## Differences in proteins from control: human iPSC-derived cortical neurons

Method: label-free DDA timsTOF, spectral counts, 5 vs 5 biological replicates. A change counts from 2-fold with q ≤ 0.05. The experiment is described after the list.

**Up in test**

| gene name | protein | fold | consistent replicates | q |
| --- | --- | --- | --- | --- |
| NUCB2 | Nucleobindin-2 | 7.1-fold | 5/5 | 0.03 |
| RADX | RPA-related protein RADX | 6.6-fold | 5/5 | 0.02 |
| RTN3 | Reticulon-3 | 3.5-fold | 5/5 | 0.002 |
| FAM20B | Glycosaminoglycan xylosylkinase | 3.2-fold | 5/5 | 0.04 |
| APLP2 | Amyloid beta precursor like protein 2 | 2.6-fold | 5/5 | 0.001 |
| AHNAK | Neuroblast differentiation-associated protein AHNAK | 2.5-fold | 5/5 | 0.003 |
| FAT1 | Protocadherin Fat 1 | 2.4-fold | 5/5 | 0.04 |
| ITM2B | Integral membrane protein 2B | 2.3-fold | 5/5 | 0.05 |
| FLNC | Filamin-C | 2-fold | 5/5 | 0.05 |

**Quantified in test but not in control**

| symbol | protein | replicates detected |
| --- | --- | --- |
| P4HA2 | Prolyl 4-hydroxylase subunit alpha-2 | 5/5 |
| COL1A1 | Collagen alpha-1(I) chain | 5/5 |

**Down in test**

| gene | protein | fold | consistent replicates | q |
| --- | --- | --- | --- | --- |
| FTO | Alpha-ketoglutarate-dependent dioxygenase FTO | 23-fold | 5/5 | 8e-06 |
| HTT | Huntingtin | 15-fold | 5/5 | 0.0003 |
| SHANK2 | SH3 and multiple ankyrin repeat domains protein 2 | 11-fold | 5/5 | 0.001 |
| DNMT3A | DNA (cytosine-5)-methyltransferase 3A | 6.6-fold | 5/5 | 0.04 |
| KCTD8 | BTB/POZ domain-containing protein KCTD8 | 6.2-fold | 5/5 | 0.03 |
| SYNGAP1 | Ras/Rap GTPase-activating protein SynGAP | 6.1-fold | 5/5 | 0.003 |
| UBE2E1 | Ubiquitin-conjugating enzyme E2 E1 | 5.9-fold | 5/5 | 0.05 |
| PDE4B | 3',5'-cyclic-AMP phosphodiesterase 4B | 5.6-fold | 5/5 | 0.002 |
| DMD | Dystrophin | 5.4-fold | 5/5 | 0.02 |
| BSN | Protein bassoon | 3.7-fold | 5/5 | 0.01 |
| CADPS | Calcium-dependent secretion activator 1 | 3.7-fold | 5/5 | 4e-06 |
| SESN2 | Sestrin-2 | 3.3-fold | 5/5 | 0.01 |
| MAGI2 | Membrane-associated guanylate kinase, WW and PDZ domain-containing protein 2 | 3.3-fold | 5/5 | 0.02 |
| ARHGAP26 | Rho GTPase-activating protein 26 | 3.2-fold | 5/5 | 0.04 |
| ASNS | Asparagine synthetase [glutamine-hydrolyzing] | 2.4-fold | 5/5 | 0.01 |
| PANK4 | 4'-phosphopantetheine phosphatase | 2.3-fold | 5/5 | 0.03 |
| CC2D1A | Coiled-coil and C2 domain-containing protein 1A | 2.3-fold | 5/5 | 0.03 |
| AAK1 | AP2-associated protein kinase 1 | 2.3-fold | 5/5 | 0.002 |
| KALRN | Kalirin | 2.2-fold | 5/5 | 0.03 |
| USP15 | Ubiquitin carboxyl-terminal hydrolase 15 | 2.1-fold | 5/5 | 0.05 |

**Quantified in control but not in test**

| gene | protein name | replicates detected |
| --- | --- | --- |
| UBR1 | E3 ubiquitin-protein ligase UBR1 | 5/5 |
| FAM120B | Constitutive coactivator of peroxisome proliferator-activated receptor gamma | 5/5 |

The comparison: HTT antisense oligonucleotide vs non-targeting control antisense oligonucleotide. Cortical neurons derived from human induced pluripotent stem cells were treated with a stereopure antisense oligonucleotide that targets huntingtin (HTT) mRNA and is designed to lower both wild-type and mutant HTT. A non-targeting control oligonucleotide was used for comparison. HTT lowering is being tested in Huntington's disease trials, and this experiment asks how losing most wild-type HTT affects the maturing neuronal proteome.

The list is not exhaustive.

Huntingtin itself falls about 14-fold. Several decreased proteins belong to the excitatory postsynaptic and presynaptic machinery, including SHANK2, SynGAP, MAGI2, kalirin, bassoon and CADPS. Many of the decreased proteins (DMD, SHANK2, PDE4B, KCTD8, MAGI2, CADPS) come from very long genes, and FTO drops more than HTT, so sequence-dependent off-target effects of the oligonucleotide cannot be ruled out for individual proteins. The replicates are repeats from a single iPSC line, not from different individuals.